# Mus musculus Smyd4 – Protein-lysine N-methyltransferase SMYD4

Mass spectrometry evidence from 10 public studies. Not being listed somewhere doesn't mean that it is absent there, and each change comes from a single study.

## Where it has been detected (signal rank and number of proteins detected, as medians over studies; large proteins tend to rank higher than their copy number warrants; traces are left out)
- spermatogonia [no. 2300 of 7300 (1 study)]
- spermatocytes [no. 3000 of 7000 (1 study)]
- B cells [no. 3600 of 7500 (1 study)]
- round spermatids [no. 3600 of 7000 (1 study)]
- MIN6 cells [no. 4800 of 8300 (1 study)]

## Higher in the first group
- B cells purified from lymph nodes of adult C57BL/6 mice; anti-CD40 (40 h) vs naive: quantified only in CD40 (n=3)
- B cells purified from lymph nodes of adult C57BL/6 mice; anti-IgM + IL-4 (40 h) vs naive: quantified only in IgM + IL-4 (n=3)
- CD8+ T cells from wild-type mice; CD3/CD28 stimulation for 48 h vs not stimulated, Foxk1 knockout: 1.6× (n=4)
- mouse EPP2 pancreatic cancer cells with doxycycline-induced Cas9; Elp3 knockout vs control, both with 50 nM rapamycin: 2.1× (n=5)

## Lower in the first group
- splenic follicular B cells from mice, sorted and activated in culture with anti-IgM and IL-4 for 24 h; Myc knockout vs control: 1.8× (n=3)
- splenic CD23+ B cells from mice, purified and stimulated in vitro; TLR9 ligand added vs none, in Rock1 knockout B cells stimulated with anti-IgM and anti-CD40: 1.4× (n=4)
- primary CD4+ T cells from mice transduced with an empty vector; CD3/CD28 activation for 24 h vs non-stimulated, empty vector: 1.5× (n=4)
- primary CD4+ T cells from mice transduced with an empty vector; CD3/CD28 activation for 48 h vs non-stimulated, empty vector: 1.7× (n=4)
- oocytes isolated from mouse ovaries; postnatal day 15 vs day 10: 1.5× (n=6)

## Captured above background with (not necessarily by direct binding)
- biotinylated proteins captured from hippocampal CA1 pyramidal neurons of mice; Homer1 intrabody-TurboID vs control TurboID: quantified only in Homer1-TurboID (n=4)

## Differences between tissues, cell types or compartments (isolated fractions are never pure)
- mouse neural stem cells; nucleus vs cytosol: 2.5× lower (n=4)